# MED12 – Mediator complex subunit 12, Chlorocebus sabaeus [A0A0D9RG99]

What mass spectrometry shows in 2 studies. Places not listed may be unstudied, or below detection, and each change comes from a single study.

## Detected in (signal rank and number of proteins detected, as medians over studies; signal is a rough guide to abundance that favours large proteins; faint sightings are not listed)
Vero E6 cells — no. 1900 of 4000 (1 study)
Vero E6 cells (Chlorocebus sabaeus with Severe acute respiratory syndrome coronavirus 2) — no. 2400 of 4300 (1 study)
COS-7 cells — no. 3700 of 7900 (1 study)